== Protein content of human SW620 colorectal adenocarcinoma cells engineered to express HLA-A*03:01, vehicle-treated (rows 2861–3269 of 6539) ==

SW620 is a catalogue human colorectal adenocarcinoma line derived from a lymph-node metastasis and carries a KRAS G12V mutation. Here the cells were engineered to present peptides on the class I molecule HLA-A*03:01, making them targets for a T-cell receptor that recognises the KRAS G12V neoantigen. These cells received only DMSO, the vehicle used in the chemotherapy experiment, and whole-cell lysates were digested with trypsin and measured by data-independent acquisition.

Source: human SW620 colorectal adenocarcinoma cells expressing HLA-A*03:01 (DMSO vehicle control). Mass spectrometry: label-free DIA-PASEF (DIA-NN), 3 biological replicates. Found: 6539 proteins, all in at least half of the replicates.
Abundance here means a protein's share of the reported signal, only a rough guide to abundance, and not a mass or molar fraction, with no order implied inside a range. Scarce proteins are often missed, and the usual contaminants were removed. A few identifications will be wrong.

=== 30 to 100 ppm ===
ATP-binding cassette sub-family C member 4 (ABCC4); ATP-binding cassette sub-family F member 3 (ABCF3); Lysophosphatidylserine lipase ABHD12 (ABHD12); Abl interactor 2 (ABI2); Golgi resident protein GCP60 (ACBD3); Lysosomal acid phosphatase (ACP2); Actin-related protein 8 (ACTR8); Adhesion G-protein coupled receptor G1 (ADGRG1); Afadin (AFDN); 1-acyl-sn-glycerol-3-phosphate acyltransferase epsilon (AGPAT5); A-kinase anchor protein 8-like (AKAP8L); RAC-alpha serine/threonine-protein kinase (AKT1); CD166 antigen (ALCAM); Aldehyde dehydrogenase family 16 member A1 (ALDH16A1); RNA demethylase ALKBH5 (ALKBH5); AMMECR1-like protein (AMMECR1L); Ankyrin-3 (ANK3); Ankyrin repeat and MYND domain-containing protein 2 (ANKMY2); Anillin (ANLN); Anoctamin-6 (ANO6); AP-1 complex subunit gamma-like 2 (AP1G2); AP-3 complex subunit sigma-1 (AP3S1); MICOS complex subunit MIC27 (APOOL); Arf-GAP with Rho-GAP domain, ANK repeat and PH domain-containing protein 1 (ARAP1); Arfaptin-2 (ARFIP2); Rho GTPase-activating protein 17 (ARHGAP17).
Rho guanine nucleotide exchange factor 12 (ARHGEF12); Rho guanine nucleotide exchange factor 16 (ARHGEF16); Rho guanine nucleotide exchange factor 7 (ARHGEF7); AT-rich interactive domain-containing protein 1A (ARID1A); E3 ubiquitin-protein ligase ARIH1 (ARIH1); E3 ubiquitin-protein ligase ARIH2 (ARIH2); ADP-ribosylation factor-like protein 2-binding protein (ARL2BP); Armadillo repeat-containing protein 6 (ARMC6); Arpin (ARPIN); Beta-arrestin-2 (ARRB2); Ubiquitin-like modifier-activating enzyme ATG7 (ATG7); Copper transport protein ATOX1 (ATOX1); Beta-2-microglobulin (B2M); Bromodomain adjacent to zinc finger domain protein 1A (BAZ1A); BET1 homolog (BET1); Vesicle transport protein SEC20 (BNIP1); Biorientation of chromosomes in cell division protein 1-like 1 (BOD1L1); Golgi-resident adenosine 3',5'-bisphosphate 3'-phosphatase (BPNT2); Ester hydrolase C11orf54 (C11orf54); Peripheral plasma membrane protein CASK (CASK); Cystathionine beta-synthase (CBS); Coiled-coil domain-containing protein 134 (CCDC134); Coiled-coil domain-containing protein 137 (CCDC137); Thyroid transcription factor 1-associated protein 26 (CCDC59); Cyclin-C (CCNC); Cyclin-T1 (CCNT1).
Leukocyte surface antigen CD47 (CD47); Cell division cycle protein 27 homolog (CDC27); Mitochondrial tRNA methylthiotransferase CDK5RAP1 (CDK5RAP1); Cyclin-dependent kinase 7 (CDK7); Phosphatidate cytidylyltransferase 2 (CDS2); Centrosomal protein of 170 kDa (CEP170); Centrosomal protein of 192 kDa (CEP192); Centrin-2 (CETN2); Small ribosomal subunit protein mS37 (CHCHD1); Charged multivesicular body protein 2b (CHMP2B); Charged multivesicular body protein 3 (CHMP3); Charged multivesicular body protein 7 (CHMP7); CLIP-associating protein 2 (CLASP2); Claudin-11 (CLDN11); CAP-Gly domain-containing linker protein 2 (CLIP2); Polyribonucleotide 5'-hydroxyl-kinase Clp1 (CLP1); Clathrin light chain B (CLTB); Cap-specific mRNA (nucleoside-2'-O-)-methyltransferase 1 (CMTR1); Cytochrome c oxidase assembly factor 7 (COA7); Coilin (COIL); Heme A synthase COX15 (COX15); CTTNBP2 N-terminal-like protein (CTTNBP2NL); Homeobox protein cut-like 1 (CUX1); Pre-mRNA-splicing factor CWC22 homolog (CWC22); Spliceosome-associated protein CWC27 homolog (CWC27); CWF19-like protein 1 (CWF19L1).
Cytochrome b-245 chaperone 1 (CYBC1); Dephospho-CoA kinase domain-containing protein (DCAKD); Discoidin, CUB and LCCL domain-containing protein 2 (DCBLD2); Protein DDI1 homolog 2 (DDI2); Derlin-1 (DERL1); Dehydrogenase/reductase SDR family member 7 (DHRS7); Disco-interacting protein 2 homolog B (DIP2B); Disks large homolog 3 (DLG3); Dynein axonemal assembly factor 10 (DNAAF10); DnaJ homolog subfamily C member 10 (DNAJC10); DnaJ homolog subfamily C member 17 (DNAJC17); Dedicator of cytokinesis protein 7 (DOCK7); UDP-N-acetylglucosamine--dolichyl-phosphate N-acetylglucosaminephosphotransferase (DPAGT1); Dystonin (DST); Dual specificity protein phosphatase 3 (DUSP3); Dual specificity tyrosine-phosphorylation-regulated kinase 1A (DYRK1A); Protein ecdysoneless homolog (ECD); Enhancer of mRNA-decapping protein 3 (EDC3); Translation initiation factor eIF2B subunit gamma (EIF2B3); Eukaryotic translation initiation factor 4 gamma 3 (EIF4G3); EARP and GARP complex-interacting protein 1 (EIPR1); ER membrane protein complex subunit 2 (EMC2); ER membrane protein complex subunit 8 (EMC8); Endonuclease G, mitochondrial (ENDOG); GTPase Era, mitochondrial (ERAL1); General transcription and DNA repair factor IIH helicase/translocase subunit XPB (ERCC3).
DNA excision repair protein ERCC-6-like (ERCC6L); Endoplasmic reticulum-Golgi intermediate compartment protein 1 (ERGIC1); Exocyst complex component 3 (EXOC3); Exocyst complex component 4 (EXOC4); Fumarylacetoacetase (FAH); Fanconi anemia group D2 protein (FANCD2); FAST kinase domain-containing protein 5, mitochondrial (FASTKD5); Fermitin family homolog 1 (FERMT1); FYVE, RhoGEF and PH domain-containing protein 3 (FGD3); Four and a half LIM domains protein 1 (FHL1); Four and a half LIM domains protein 3 (FHL3); Formin-like protein 1 (FMNL1); Ketosamine-3-kinase (FN3KRP); UAP56-interacting factor (FYTTD1); Cyclin-G-associated kinase (GAK); Glutamine amidotransferase-like class 1 domain-containing protein 1 (GATD1); Glutamate--cysteine ligase regulatory subunit (GCLM); Gem-associated protein 4 (GEMIN4); ADP-ribosylation factor-binding protein GGA1 (GGA1); ARF GTPase-activating protein GIT1 (GIT1); Beta-galactosidase (GLB1); GMP reductase 2 (GMPR2); N-acetylglucosamine-6-sulfatase (GNS); Golgin subfamily A member 3 (GOLGA3); Golgin subfamily A member 7 (GOLGA7); Gelsolin (GSN).
Maleylacetoacetate isomerase (GSTZ1); General transcription factor 3C polypeptide 2 (GTF3C2); General transcription factor 3C polypeptide 3 (GTF3C3); GTP-binding protein 10 (GTPBP10); Guanylate kinase (GUK1); Glycogen [starch] synthase, muscle (GYS1); GDH/6PGL endoplasmic bifunctional protein (H6PD); Very-long-chain (3R)-3-hydroxyacyl-CoA dehydratase 2 (HACD2); Hydroxyacylglutathione hydrolase, mitochondrial (HAGH); Adenosine 5'-monophosphoramidase HINT2 (HINT2); High mobility group protein 20A (HMG20A); Hydroxymethylglutaryl-CoA lyase, mitochondrial (HMGCL); Heat shock 70 kDa protein 12A (HSPA12A); Heat shock-related 70 kDa protein 2 (HSPA2); Intraflagellar transport protein 25 homolog (IFT25); 2-hydroxyacyl-CoA lyase 2 (ILVBL); Integrator complex subunit 13 (INTS13); Importin-11 (IPO11); Importin-8 (IPO8); Interferon regulatory factor 3 (IRF3); Immunity-related GTPase family Q protein (IRGQ); E3 ubiquitin-protein ligase Itchy homolog (ITCH); KN motif and ankyrin repeat domain-containing protein 1 (KANK1); BTB/POZ domain-containing protein KCTD5 (KCTD5); Kelch-like ECH-associated protein 1 (KEAP1); Kinesin-like protein KIF13B (KIF13B).
Kinesin-like protein KIF16B (KIF16B); Kinesin-like protein KIF21A (KIF21A); Kinesin light chain 4 (KLC4); Kynurenine--oxoglutarate transaminase 3 (KYAT3); Laminin subunit alpha-5 (LAMA5); LEM domain-containing protein 2 (LEMD2); RNA polymerase-associated protein LEO1 (LEO1); DNA ligase 1 (LIG1); Lysosomal acid lipase/cholesteryl ester hydrolase (LIPA); Leucyl-cystinyl aminopeptidase (LNPEP); Leucine-rich repeat-containing protein 20 (LRRC20); E3 ubiquitin-protein ligase LRSAM1 (LRSAM1); Leucine-rich repeat and WD repeat-containing protein 1 (LRWD1); U6 snRNA-associated Sm-like protein LSm1 (LSM1); Lysophospholipase-like protein 1 (LYPLAL1); LYR motif-containing protein 4 (LYRM4); Protein LZIC (LZIC); MAP kinase-activating death domain protein (MADD); Transcription factor MafG (MAFG); Endoplasmic reticulum mannosyl-oligosaccharide 1,2-alpha-mannosidase (MAN1B1); Mitogen-activated protein kinase kinase kinase kinase 5 (MAP4K5); Ensconsin (MAP7); Mitogen-activated protein kinase 14 (MAPK14); Protein max (MAX); Mediator of DNA damage checkpoint protein 1 (MDC1); Midasin (MDN1).
Enoyl-[acyl-carrier-protein] reductase, mitochondrial (MECR); tRNA (guanine-N(7)-)-methyltransferase (METTL1); Alpha-1,3-mannosyl-glycoprotein 2-beta-N-acetylglucosaminyltransferase (MGAT1); [F-actin]-monooxygenase MICAL3 (MICAL3); Protein MIX23 (MIX23); MOB kinase activator 2 (MOB2); MOB-like protein phocein (MOB4); Adenylyltransferase and sulfurtransferase MOCS3 (MOCS3); ATPase MORC2 (MORC2); Helicase MOV-10 (MOV10); DNA-3-methyladenine glycosylase (MPG); M-phase phosphoprotein 6 (MPHOSPH6); Myelin protein zero-like protein 1 (MPZL1); Large ribosomal subunit protein bL28m (MRPL28); Small ribosomal subunit protein uS11m (MRPS11); Small ribosomal subunit protein uS14m (MRPS14); Large ribosomal subunit protein mL65 (MRPS30); NADH-ubiquinone oxidoreductase chain 5 (MT-ND5); Mitochondrial amidoxime reducing component 2 (MTARC2); 5-formyltetrahydrofolate cyclo-ligase (MTHFS); Translation initiation factor IF-2, mitochondrial (MTIF2); Serine/threonine-protein kinase mTOR (MTOR); Poly(A) RNA polymerase, mitochondrial (MTPAP); Unconventional myosin-XVIIIa (MYO18A); Unconventional myosin-Vc (MYO5C); NAD kinase 2, mitochondrial (NADK2).
N-acetyl-D-glucosamine kinase (NAGK); Alpha-soluble NSF attachment protein (NAPA); Nucleoporin NDC1 (NDC1); NADH dehydrogenase [ubiquinone] 1 alpha subcomplex subunit 5 (NDUFA5); Serine/threonine-protein kinase Nek7 (NEK7); Negative elongation factor A (NELFA); Ribosome quality control complex subunit NEMF (NEMF); Cysteine desulfurase (NFS1); NFU1 iron-sulfur cluster scaffold homolog, mitochondrial (NFU1); Nucleolar protein 10 (NOL10); Polynucleotide 5'-hydroxyl-kinase NOL9 (NOL9); Nucleolar protein 9 (NOP9); Nitric oxide synthase-interacting protein (NOSIP); Palmitoleoyl-protein carboxylesterase NOTUM (NOTUM); NPC intracellular cholesterol transporter 2 (NPC2); GTPase NRas (NRAS); Nardilysin (NRDC); Nuclear respiratory factor 1 (NRF1); Cytosolic purine 5'-nucleotidase (NT5C2); Cancer-related nucleoside-triphosphatase (NTPCR); Nucleobindin-2 (NUCB2); Acyl-coenzyme A diphosphatase NUDT19 (NUDT19); FMR1-interacting protein NUFIP2 (NUFIP2); Nucleoporin NUP188 (NUP188); Nucleoporin p58/p45 (NUP58); Oxysterol-binding protein-related protein 9 (OSBPL9).
Oxidative stress-responsive serine-rich protein 1 (OSER1); Ubiquitin thioesterase otulin (OTULIN); Protein kinase C and casein kinase substrate in neurons protein 3 (PACSIN3); Protein PAT1 homolog 1 (PATL1); Pyridoxal-dependent decarboxylase domain-containing protein 1 (PDXDC1); Chronophin (PDXP); PDZ domain-containing protein 11 (PDZD11); PDZ domain-containing protein 8 (PDZD8); Retrotransposon-derived protein PEG10 (PEG10); Protein pelota homolog (PELO); Peroxisomal biogenesis factor 3 (PEX3); Membrane-associated progesterone receptor component 2 (PGRMC2); Phosphorylated adapter RNA export protein (PHAX); Polyhomeotic-like protein 2 (PHC2); PHD finger protein 10 (PHF10); Histone lysine demethylase PHF8 (PHF8); Phosphatidylinositol 4-kinase type 2-alpha (PI4K2A); Progesterone-induced-blocking factor 1 (PIBF1); GPI-anchor transamidase component PIGU (PIGU); Serine/threonine-protein kinase N1 (PKN1); 1-phosphatidylinositol 4,5-bisphosphate phosphodiesterase gamma-1 (PLCG1); Xaa-Arg dipeptidase (PM20D2); Bifunctional polynucleotide phosphatase/kinase (PNKP); DNA-directed RNA polymerase I subunit RPA1 (POLR1A); DNA-directed RNA polymerase I subunit RPA34 (POLR1G); Proteasome maturation protein (POMP).
Protein-serine O-palmitoleoyltransferase porcupine (PORCN); Periplakin (PPL); Protein phosphatase 1A (PPM1A); Serine/threonine-protein phosphatase 2A 65 kDa regulatory subunit A beta isoform (PPP2R1B); Serine/threonine-protein phosphatase 2A 56 kDa regulatory subunit alpha isoform (PPP2R5A); Proline-rich protein PRCC (PRCC); Perforin-1 (PRF1); Protein kinase C delta type (PRKCD); Major prion protein (PRNP); Protein PRRC1 (PRRC1); Protein PRRC2A (PRRC2A); Phosphatidylserine synthase 2 (PTDSS2); N-acetyltaurine hydrolase (PTER); Focal adhesion kinase 1 (PTK2); Protein tyrosine phosphatase type IVA 2 (PTP4A2); Ras-related protein Rab-13 (RAB13); Ras-related protein Rab-32 (RAB32); Rab3 GTPase-activating protein non-catalytic subunit (RAB3GAP2); Geranylgeranyl transferase type-2 subunit alpha (RABGGTA); DNA repair protein RAD50 (RAD50); Ran-binding protein 10 (RANBP10); Retinoblastoma-associated protein (RB1); Retinoblastoma-binding protein 5 (RBBP5); RNA-binding protein 12B (RBM12B); RNA-binding protein 5 (RBM5); RNA-binding motif protein, X-linked 2 (RBMX2).
Man(5)GlcNAc(2)-PP-dolichol translocation protein RFT1 (RFT1); Serine/threonine-protein kinase RIO1 (RIOK1); Regulator of microtubule dynamics protein 3 (RMDN3); Ribonuclease H2 subunit C (RNASEH2C); E3 ubiquitin-protein ligase BRE1B (RNF40); Rho-associated protein kinase 1 (ROCK1); Ribosomal protein S6 kinase alpha-1 (RPS6KA1); Ribonucleoside-diphosphate reductase subunit M2 (RRM2); Ribosomal RNA processing protein 36 homolog (RRP36); Ribosomal RNA-processing protein 7 homolog A (RRP7A); Protein S100-P (S100P); Serine--tRNA ligase, mitochondrial (SARS2); Protein strawberry notch homolog 1 (SBNO1); Lysosome membrane protein 2 (SCARB2); SCY1-like protein 2 (SCYL2); 45 kDa calcium-binding protein (SDF4); Succinate dehydrogenase cytochrome b560 subunit, mitochondrial (SDHC); Protein transport protein Sec16A (SEC16A); Sentrin-specific protease 3 (SENP3); Serine incorporator 1 (SERINC1); Endophilin-B1 (SH3GLB1); Serine hydroxymethyltransferase, cytosolic (SHMT1); Sedoheptulokinase (SHPK); E3 ubiquitin-protein ligase SHPRH (SHPRH); Signal-induced proliferation-associated protein 1 (SIPA1); Superkiller complex protein 2 (SKIC2).
Solute carrier family 12 member 7 (SLC12A7); MFS-type transporter SLC18B1 (SLC18B1); Mitochondrial ornithine transporter 1 (SLC25A15); Solute carrier family 2, facilitated glucose transporter member 3 (SLC2A3); Glucose-6-phosphate exchanger SLC37A4 (SLC37A4); Metal cation symporter ZIP14 (SLC39A14); Probable RNA polymerase II nuclear localization protein SLC7A6OS (SLC7A6OS); STE20-like serine/threonine-protein kinase (SLK); Pre-mRNA-splicing factor SLU7 (SLU7); Mothers against decapentaplegic homolog 3 (SMAD3); SWI/SNF-related matrix-associated actin-dependent regulator of chromatin subfamily A containing DEAD/H box 1 (SMARCAD1); Structural maintenance of chromosomes protein 1B (SMC1B); Structural maintenance of chromosomes flexible hinge domain-containing protein 1 (SMCHD1); Smoothelin (SMTN); Sterol O-acyltransferase 1 (SOAT1); Sortilin-related receptor (SORL1); Transcription factor SOX-9 (SOX9); Maspardin (SPG21); 28S rRNA (uridine-N(3))-methyltransferase (SPOUT1); Sequestosome-1 (SQSTM1); Helicase SRCAP (SRCAP); RNA polymerase II subunit A C-terminal domain phosphatase SSU72 (SSU72); Signal transducing adapter molecule 1 (STAM); Signal transducer and activator of transcription 6 (STAT6); Striatin-3 (STRN3); Syntaxin-18 (STX18).
Syntaxin-5 (STX5); Syntaxin-binding protein 3 (STXBP3); SURP and G-patch domain-containing protein 1 (SUGP1); Inactive C-alpha-formylglycine-generating enzyme 2 (SUMF2); Transcription elongation factor SPT4 (SUPT4H1); Surfeit locus protein 6 (SURF6); Switch-associated protein 70 (SWAP70); Pre-mRNA-splicing factor SYF2 (SYF2); E3 ubiquitin-protein ligase synoviolin (SYVN1); TGF-beta-activated kinase 1 and MAP3K7-binding protein 1 (TAB1); Transmembrane anterior posterior transformation protein 1 homolog (TAPT1); TBC1 domain family member 15 (TBC1D15); TATA box-binding protein-like 1 (TBPL1); Transcription factor 20 (TCF20); Transcription factor 7-like 2 (TCF7L2); Transcriptional enhancer factor TEF-1 (TEAD1); Thymidine kinase, cytosolic (TK1); Translation machinery-associated protein 16 (TMA16); Transmembrane protein 106B (TMEM106B); Transmembrane protein 263 (TMEM263); Cell cycle control protein 50A (TMEM30A); TRAF2 and NCK-interacting protein kinase (TNIK); 182 kDa tankyrase-1-binding protein (TNKS1BP1); Target of EGR1 protein 1 (TOE1); DNA topoisomerase I, mitochondrial (TOP1MT); DNA topoisomerase 3-beta-1 (TOP3B).
TOX high mobility group box family member 4 (TOX4); Quinone oxidoreductase PIG3 (TP53I3); EKC/KEOPS complex subunit TP53RK (TP53RK); Thiopurine S-methyltransferase (TPMT); Targeting protein for Xklp2 (TPX2); Trafficking protein particle complex subunit 1 (TRAPPC1); Trafficking protein particle complex subunit 3 (TRAPPC3); Trafficking protein particle complex subunit 5 (TRAPPC5); Tripartite motif-containing protein 29 (TRIM29); E3 ubiquitin-protein ligase TRIM65 (TRIM65); Gamma-tubulin complex component 3 (TUBGCP3); Thioredoxin-like protein 4B (TXNL4B); Ubiquitin-conjugating enzyme E2 A (UBE2A); (E3-independent) E2 ubiquitin-conjugating enzyme (UBE2O); Ubiquitin-conjugating enzyme E2 R2 (UBE2R2); Ubiquitin-conjugating enzyme E2 Z (UBE2Z); Ubiquitin-protein ligase E3C (UBE3C); Ubiquitin conjugation factor E4 A (UBE4A); Protein unc-119 homolog B (UNC119B); Ubiquinol-cytochrome c reductase complex assembly factor 1 (UQCC1); Ubiquinol-cytochrome c reductase complex assembly factor 2 (UQCC2); Nucleolar pre-ribosomal-associated protein 1 (URB1); Ubiquitin carboxyl-terminal hydrolase 36 (USP36); Ubiquitin carboxyl-terminal hydrolase 47 (USP47); Probable U3 small nucleolar RNA-associated protein 11 (UTP11); Vacuolar protein sorting-associated protein 16 homolog (VPS16).
Vacuolar protein-sorting-associated protein 36 (VPS36); Vesicle transport through interaction with t-SNAREs homolog 1B (VTI1B); Wings apart-like protein homolog (WAPL); WW domain-binding protein 2 (WBP2); WD repeat and HMG-box DNA-binding protein 1 (WDHD1); WD repeat-containing protein 11 (WDR11); WD repeat-containing protein 26 (WDR26); WD repeat-containing protein 55 (WDR55); ATPase WRNIP1 (WRNIP1); DNA repair protein complementing XP-C cells (XPC); DNA repair protein XRCC4 (XRCC4); Transcriptional coactivator YAP1 (YAP1); Threonylcarbamoyl-AMP synthase (YRDC); Zinc finger CCCH-type antiviral protein 1-like (ZC3HAV1L); rRNA N(6)-adenosine-methyltransferase ZCCHC4 (ZCCHC4); Zinc finger CCHC domain-containing protein 8 (ZCCHC8); Zinc finger matrin-type protein 2 (ZMAT2); Zinc finger protein 629 (ZNF629); Zinc finger protein 687 (ZNF687).